Title: Drosophila melanogaster BigH1, CG3509 protein

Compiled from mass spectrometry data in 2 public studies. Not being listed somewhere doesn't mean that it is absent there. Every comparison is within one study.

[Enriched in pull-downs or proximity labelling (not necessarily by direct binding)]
• FLAG-HA-dSetDB1 pull-down vs control pull-down, in anti-FLAG pull-downs from nuclear extracts of Drosophila melanogaster early embryos: quantified only in dSetDB1 wild-type (n=3)
• catalytic-dead FLAG-HA-dSetDB1 pull-down vs control pull-down, in anti-FLAG pull-downs from nuclear extracts of Drosophila melanogaster early embryos: quantified only in dSetDB1 catalytic dead (n=3)
• H2A.Z-FlagHA pull-down vs control pull-down, in anti-FLAG pull-downs from Drosophila melanogaster ovaries: quantified only in H2A.Z bait (n=3)